== Arabidopsis thaliana MCI2.1 P-loop containing nucleoside triphosphate hydrolases superfamily protein ==

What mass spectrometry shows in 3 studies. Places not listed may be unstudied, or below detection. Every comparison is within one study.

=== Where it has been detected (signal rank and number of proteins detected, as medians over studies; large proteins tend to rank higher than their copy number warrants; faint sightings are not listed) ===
whole plant; #3900 of 10000 (1 study)
seed; #4000 of 7800 (1 study)

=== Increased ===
Cvi-0 vs Col-0, imbibed seeds, polysomal fraction — seeds of Arabidopsis thaliana accession Cvi-0 vs seeds of Arabidopsis thaliana accession Col-0 — 2.7-fold (n=3)

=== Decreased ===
imbibed (48 h) vs after-ripened seeds, monosomal fraction — seeds of Arabidopsis thaliana accession Cvi-0 — 1.8-fold (n=3)